**MPHOSPH10 U3 small nucleolar ribonucleoprotein protein MPP10 in Homo sapiens [O00566] (entries 1 to 231 of 694)**

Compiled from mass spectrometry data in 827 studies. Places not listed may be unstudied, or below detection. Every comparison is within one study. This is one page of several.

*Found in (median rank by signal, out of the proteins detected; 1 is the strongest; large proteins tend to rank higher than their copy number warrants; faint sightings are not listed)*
  RC-K8 cells  rank 490 of 7800 (1 study)
  OV231 cells  rank 520 of 7200 (1 study)
  VL-17A cells  rank 640 of 6100 (1 study)
  PEO1 cells  rank 670 of 6300 (1 study)
  KYSE-270 cells  rank 770 of 8300 (1 study)
  RCC4 cells  rank 730 of 6300 (1 study)
  Hep3B2.1-7 cells  rank 750 of 6600 (1 study)
  DAOY cells  rank 790 of 7000 (1 study)
  Huh7 cells (Homo sapiens with MERS coronavirus)  rank 800 of 6900 (1 study)
  NCI-H929 cells  rank 890 of 8500 (1 study)
  TIG-3 cells  rank 830 of 6700 (1 study)
  LN-18 cells  rank 490 of 2300 (1 study)
  293T cells (Homo sapiens with Severe acute respiratory syndrome coronavirus 2)  rank 920 of 7600 (1 study)
  K029A cells  rank 950 of 6600 (1 study)
  AMO-1 cells  rank 740 of 3900 (2 studies, 420 to 1100)
  1321N1 cells  rank 1300 of 11000 (1 study)
  OCI-Ly1 cells  rank 1100 of 7900 (1 study)
  LP-1 cells  rank 1100 of 8100 (1 study)
  SU.86.86 cells  rank 1100 of 7900 (1 study)
  NALM-6 cells  rank 1200 of 8100 (1 study)
  OV81.2 cells  rank 1100 of 7200 (1 study)
  cancer cell lines  rank 1100 of 6900 (2 studies, 900 to 1400)
  GP2d cells  rank 1100 of 6200 (1 study)
  SNU-C5 cells (Homo sapiens with Escherichia coli)  rank 1300 of 9100 (1 study)
  BeWo b30 cells  rank 880 of 4000 (1 study)
  JJN-3 cells  rank 1300 of 8400 (1 study)
  Huh7 cells (Homo sapiens with Severe acute respiratory syndrome coronavirus 2)  rank 1100 of 5900 (2 studies, 850 to 1300)
  BT-20 cells  rank 1300 of 8100 (1 study)
  OPM-2 cells  rank 1300 of 8100 (1 study)
  embryoid bodies  rank 1200 of 7200 (1 study)
  KM12L4a cells  rank 1100 of 5600 (1 study)
  U1 cells (Homo sapiens with Human immunodeficiency virus 1)  rank 1200 of 6400 (1 study)
  colorectal cancer organoids  rank 1100 of 6200 (3 studies, 1000 to 2000)
  HEK293T cells (Homo sapiens with Severe acute respiratory syndrome coronavirus 2)  rank 1100 of 5200 (1 study)
  SNU-C5 cells  rank 1300 of 8000 (1 study)
  N/TERT-1 keratinocytes  rank 1200 of 6900 (1 study)
  MEL202 R625G-DEG cells  rank 1300 of 7900 (1 study)
  293T cells  rank 1100 of 5400 (2 studies, 900 to 1300)
  TEX cells  rank 1300 of 6800 (1 study)
  T-ALL cells  rank 1100 of 4800 (2 studies, 810 to 1400)
  RKO cells  rank 1200 of 5600 (8 studies, middle half 1100 to 1300)
  stem cell-derived cerebral organoids  rank 1200 of 5600 (1 study)
  proximal tubular epithelial cells  rank 1300 of 6400 (1 study)
  NCI-H1568 cells  rank 1400 of 7200 (1 study)
  AC16 cells (Homo sapiens with Severe acute respiratory syndrome coronavirus 2)  rank 1100 of 4400 (1 study)
  tumor pericytes  rank 1200 of 5600 (1 study)
  HMC3 cells  rank 1500 of 8100 (2 studies, 890 to 2000)
  SNU-423 cells  rank 1300 of 6600 (1 study)
  1BR3-hTERT cells  rank 1400 of 7400 (1 study)
  SK-MEL-147 cells  rank 1500 of 8000 (1 study)
  PSN1 cells  rank 1600 of 8900 (1 study)
  CHP-212 cells  rank 740 of 1900 (1 study)
  SK-N-SH cells (Homo sapiens with Severe acute respiratory syndrome coronavirus 2)  rank 1100 of 4600 (1 study)
  LS180 cells  rank 1800 of 11000 (1 study)
  U937 cells  rank 1200 of 5400 (6 studies, 550 to 1700)
  pericytes (Homo sapiens with Severe acute respiratory syndrome coronavirus 2)  rank 1400 of 6500 (1 study)
  KM12 cells  rank 1300 of 5500 (2 studies, 970 to 1600)
  SW1990 cells  rank 1500 of 7000 (1 study)
  fibroblasts (Homo sapiens with Human betaherpesvirus 5)  rank 1400 of 6900 (1 study)
  H4 cells  rank 1200 of 5100 (1 study)
  Huh7 cells (Homo sapiens with SARS coronavirus)  rank 1400 of 6500 (1 study)
  MIA PaCa-2 cells  rank 1400 of 6100 (9 studies, middle half 1100 to 1600)
  pericytes (Homo sapiens with Human immunodeficiency virus 1 with Severe acute respiratory syndrome coronavirus 2)  rank 1400 of 6500 (1 study)
  Merkel cell carcinoma xenograft tumor (Homo sapiens with Mus musculus)  rank 1800 of 11000 (1 study)
  A431 cells  rank 1600 of 8000 (2 studies, 1500 to 1700)
  ERα-CALUX cells  rank 1200 of 4700 (1 study)
  HCT116 cells  rank 1300 of 5400 (31 studies, middle half 1100 to 1900)
  acute myeloid leukemia cells  rank 1200 of 4300 (1 study)
  urothelial tumoroids  rank 1100 of 3800 (1 study)
  BLM cells  rank 1600 of 7700 (1 study)
  MDA-MB-435 cells  rank 830 of 2000 (1 study)
  iPSC-derived cardioids  rank 1300 of 4600 (1 study)
  SF188 cells  rank 980 of 2800 (1 study)
  Hs 578T cells  rank 1400 of 5600 (2 studies, 1300 to 1500)
  cultured cancer cells  rank 1700 of 8300 (1 study)
  naive pluripotent stem cells  rank 1300 of 4300 (1 study)
  SIG-M5 cells  rank 1500 of 5800 (1 study)
  gastric cancer cell lines  rank 1700 of 7500 (1 study)
  A375R cells  rank 1400 of 5600 (1 study)
  A375 cells  rank 1500 of 6100 (11 studies, middle half 1400 to 2300)
  CD4+ T cells  rank 1400 of 5200 (4 studies, 1100 to 3600)
  HBEC3-KT cells  rank 1300 of 4600 (1 study)
  143B cells  rank 1300 of 4500 (1 study)
  SK-MEL-28 cells  rank 1600 of 7000 (2 studies, 1500 to 1800)
  A549-ACE2 cells (Homo sapiens with Severe acute respiratory syndrome coronavirus 2)  rank 1500 of 5700 (3 studies, 1100 to 1600)
  LUHMES cells  rank 1400 of 4700 (2 studies, 970 to 1700)
  RPMI-8226 cells  rank 1600 of 6200 (2 studies, 1000 to 2100)
  HEL92.1.7 cells  rank 1500 of 5800 (1 study)
  MEG-01 cells  rank 1700 of 7300 (2 studies, 1500 to 1900)
  NBL-S cells  rank 1200 of 3900 (1 study)
  NLF cells  rank 1200 of 3600 (1 study)
  OVCAR-8 cells  rank 1600 of 6300 (2 studies, 1500 to 1700)
  trophectoderm-like cells  rank 1900 of 8600 (1 study)
  HaCaT cells (Homo sapiens with Human alphaherpesvirus 1)  rank 1500 of 5800 (1 study)
  A549 cells (Homo sapiens with Simian adenovirus Y25 with Severe acute respiratory syndrome coronavirus 2)  rank 1600 of 6400 (1 study)
  HaCaT cells  rank 1700 of 7100 (4 studies, 1000 to 3400)
  HMy2.C1R cells  rank 1800 of 7700 (1 study)
  SK-N-BE(2) cells (Homo sapiens with Human alphaherpesvirus 3)  rank 1500 of 5600 (1 study)
  LM2 cells  rank 1800 of 7400 (1 study)
  SK-N-BE(2) cells  rank 1600 of 5600 (1 study)
  HL-60 cells  rank 1600 of 5500 (4 studies, 1400 to 2700)
  OVCAR-3 cells  rank 1900 of 8700 (2 studies, 790 to 3100)
  A549 cells (Homo sapiens with Influenza A virus)  rank 1800 of 7100 (4 studies, 1200 to 2600)
  C3A cells  rank 1200 of 3400 (1 study)
  choroid plexus organoids  rank 1700 of 6300 (1 study)
  H1975 cells  rank 1200 of 3000 (1 study)
  cultured breast cell line  rank 1800 of 6900 (1 study)
  Kasumi-1 cells  rank 1500 of 5200 (2 studies, 1300 to 1700)
  luminal progenitor cells  rank 1600 of 5800 (1 study)
  imBMEP-A cells  rank 1300 of 3500 (1 study)
  SW620 cells  rank 1700 of 6500 (3 studies, 1100 to 2400)
  hematopoietic stem cells  rank 1300 of 3500 (1 study)
  ARPE-19 cells  rank 1900 of 8300 (1 study)
  451Lu cells  rank 1300 of 4000 (1 study)
  Ramos cells  rank 1600 of 5400 (2 studies, 1400 to 1800)
  T-REx-293 cells  rank 1800 of 7100 (2 studies, 1700 to 1900)
  fibroblasts (Homo sapiens with human cytomegalovirus)  rank 1700 of 6600 (1 study)
  CD34+ hematopoietic stem/progenitor cells  rank 1800 of 7000 (1 study)
  A549-ACE2 cells  rank 1600 of 5700 (3 studies, 1000 to 1700)
  embryonic stem cells  rank 1800 of 7100 (6 studies, 1000 to 2800)
  SK-BR-3 cells  rank 1600 of 5600 (3 studies, 930 to 1700)
  osteosarcoma cells  rank 1800 of 7100 (1 study)
  PLB-985 cells  rank 1700 of 5900 (1 study)
  A549-ACE2 cells (Homo sapiens with Severe acute respiratory syndrome-related coronavirus)  rank 1700 of 5700 (1 study)
  K562 cells  rank 1700 of 6000 (22 studies, middle half 1300 to 2100)
  prostate cancer cells  rank 2000 of 8400 (2 studies, 1500 to 2600)
  blastocyst  rank 1700 of 5800 (1 study)
  HepAD38 cells  rank 1500 of 4400 (1 study)
  DLD-1 cells  rank 1400 of 3800 (9 studies, middle half 1300 to 2200)
  low-grade serous ovarian carcinoma cell lines  rank 1600 of 5500 (1 study)
  induced pluripotent stem cells  rank 1900 of 7300 (18 studies, middle half 1300 to 2500)
  SW480 cells  rank 1900 of 6900 (7 studies, 1000 to 4800)
  H460 cells  rank 1600 of 4800 (2 studies, 640 to 2500)
  SW480 and SW620 cells  rank 1400 of 3700 (1 study)
  SK-HEP-1 cells  rank 1400 of 3600 (1 study)
  pluripotent stem cells  rank 1700 of 5600 (1 study)
  HEK293T cells  rank 1700 of 5500 (37 studies, middle half 1000 to 2400)
  MOLM-13 cells  rank 1800 of 5800 (3 studies, 1600 to 2700)
  glioblastoma cells  rank 1700 of 5400 (2 studies)
  SD-1 cells  rank 1800 of 5700 (1 study)
  JeKo-1 cells  rank 1700 of 5500 (1 study)
  giant cell tumor of bone cells  rank 2000 of 7000 (1 study)
  CuFi-5 cells  rank 1400 of 3700 (1 study)
  A549 cells  rank 1800 of 6200 (25 studies, middle half 1500 to 2300)
  KG-1a cells  rank 1800 of 6000 (1 study)
  MD55A3 cells  rank 2000 of 7700 (1 study)
  HAP1 cells  rank 2000 of 7100 (11 studies, middle half 1400 to 2200)
  HT-29 cells  rank 2000 of 7100 (6 studies, 1100 to 3900)
  22Rv1 cells  rank 1800 of 5600 (6 studies, 770 to 4300)
  Calu-3 cells (Homo sapiens with Severe acute respiratory syndrome coronavirus 2)  rank 2000 of 7400 (4 studies, 1500 to 3500)
  pancreatic cancer cells  rank 1900 of 6300 (3 studies, 740 to 3600)
  neuroblastoma cells  rank 1500 of 3800 (1 study)
  U2OS cells  rank 1700 of 5200 (18 studies, middle half 1200 to 1800)
  Caco-2 cells  rank 2000 of 6800 (3 studies, 1600 to 2000)
  Caco-2 cells (Homo sapiens with Severe acute respiratory syndrome coronavirus 2)  rank 1700 of 5100 (4 studies, 800 to 2500)
  HEK293 cells  rank 1900 of 6600 (37 studies, middle half 1700 to 2300)
  ACH-3P cells  rank 1200 of 2600 (1 study)
  A549 cells (Homo sapiens with Severe acute respiratory syndrome coronavirus 2)  rank 1500 of 4100 (4 studies, 1000 to 2500)
  MDA-MB-231 cells  rank 1700 of 5100 (25 studies, middle half 1400 to 2700)
  urothelial cells  rank 2100 of 7500 (1 study)
  A549-hACE2 cells (Homo sapiens with Severe acute respiratory syndrome coronavirus 2)  rank 2000 of 6700 (1 study)
  HFFF2 cells (Homo sapiens with Human betaherpesvirus 5)  rank 2000 of 6800 (1 study)
  HEK293 Flp-In cells  rank 2200 of 8400 (1 study)
  NCI-H23 cells  rank 1900 of 6100 (2 studies, 1700 to 2100)
  MCF10A cells  rank 1900 of 6000 (8 studies, middle half 1600 to 2400)
  MOLT-4 cells  rank 1800 of 5600 (2 studies, 1600 to 2000)
  PL-21 cells  rank 1900 of 5700 (1 study)
  OCI cells  rank 1300 of 2900 (1 study)
  urothelial cells (Homo sapiens with BK polyomavirus)  rank 2100 of 7500 (1 study)
  Flp-In 293 cells  rank 2100 of 7700 (1 study)
  UT-7 cells  rank 1900 of 5900 (1 study)
  RD cells  rank 2200 of 7700 (2 studies, 1700 to 2600)
  meibomian gland carcinoma cells  rank 1500 of 3800 (1 study)
  MM6 cells  rank 1900 of 5900 (1 study)
  SKOV3-IP1 cells  rank 2000 of 6300 (1 study)
  RH36 cells  rank 1600 of 4300 (1 study)
  ME-1 cells  rank 1900 of 5800 (1 study)
  Huh7 cells  rank 2100 of 7200 (11 studies, middle half 1500 to 2500)
  H9 embryonic stem cells  rank 1700 of 4600 (1 study)
  T2 cells  rank 1700 of 4700 (1 study)
  C-28/I2 cells  rank 1500 of 3800 (1 study)
  A549-hACE2 cells  rank 2000 of 6700 (1 study)
  OCI-AML5 cells  rank 1900 of 5900 (1 study)
  WPMY-1 cells  rank 1400 of 3100 (1 study)
  LS174T cells  rank 1700 of 4700 (2 studies, 1600 to 1900)
  NCI-H1975 cells  rank 1900 of 5500 (2 studies, 1800 to 1900)
  KG-1 cells  rank 2000 of 6000 (1 study)
  COR-L24 cells  rank 2300 of 8500 (1 study)
  CHME3 cells  rank 1600 of 3800 (1 study)
  U-87 MG cells  rank 2200 of 7900 (2 studies, 2100 to 2400)
  Expi293F cells  rank 1500 of 3400 (1 study)
  renal proximal tubular epithelial cells  rank 2200 of 7500 (1 study)
  SW48 cells  rank 1500 of 3400 (1 study)
  MCF7 and T47D cells  rank 2200 of 7400 (1 study)
  A549 cells (Homo sapiens with Human adenovirus C serotype 5)  rank 1900 of 5600 (1 study)
  MDA-MB-468 cells  rank 1900 of 5600 (5 studies, 1300 to 2100)
  SK-MEL-239 cells  rank 1800 of 4700 (1 study)
  BT40 cells  rank 1800 of 4600 (1 study)
  iPSC-derived macrophages  rank 2500 of 9100 (1 study)
  EOL-1 cells  rank 2000 of 5900 (1 study)
  MelJuSo cells  rank 1800 of 5000 (2 studies, 1300 to 2400)
  urothelial tumor cells  rank 1600 of 3700 (1 study)
  NB4 cells  rank 1800 of 4900 (2 studies)
  Ishikawa cells  rank 2100 of 6800 (1 study)
  HUVEC-CS cells  rank 2000 of 5900 (1 study)
  foreskin fibroblasts  rank 2200 of 7200 (1 study)
  MO3.13 cells  rank 1100 of 1700 (2 studies, 1000 to 1100)
  stem cell-derived islets  rank 1800 of 4700 (1 study)
  KMS-34 cells  rank 1800 of 4700 (1 study)
  NT2 cells  rank 2000 of 6100 (2 studies, 690 to 3400)
  1411H cells  rank 1200 of 2100 (1 study)
  KBM-7 cells  rank 2300 of 7500 (1 study)
  RD cells (Homo sapiens with Enterovirus A71)  rank 1300 of 2600 (1 study)
  iPSC-derived cardiac cells  rank 2200 of 6800 (1 study)
  HT-1080 cells  rank 1900 of 5000 (5 studies, 1300 to 2700)
  EBC-1 cells  rank 1800 of 5000 (2 studies, 910 to 2800)
  MCF-7 cells  rank 2100 of 6100 (22 studies, middle half 1200 to 2800)
  UM-UC-3 cells  rank 1900 of 5200 (1 study)
  SH-SY5Y cells  rank 2300 of 7500 (13 studies, middle half 1700 to 2900)
  pericytes  rank 2100 of 6500 (1 study)
  D283 Med cells  rank 2600 of 9600 (1 study)
  WM239A cells  rank 2300 of 7200 (1 study)
  BJ-5ta cells  rank 2200 of 6400 (1 study)
  renal proximal tubular epithelial cells (Homo sapiens with BK polyomavirus)  rank 2300 of 7500 (1 study)
  bone marrow mesenchymal stem cells  rank 2300 of 7100 (1 study)
  HPNE cells  rank 1900 of 4900 (1 study)
  coronary artery endothelial cells  rank 1700 of 3900 (2 studies, 1600 to 1800)
  EGI-1 cells  rank 2100 of 5800 (1 study)
  MDA-MB-436 cells  rank 1100 of 1600 (1 study)
  HepG2 cells  rank 2100 of 6000 (20 studies, middle half 1700 to 2300)
  BxPC-3 cells  rank 1600 of 3400 (2 studies)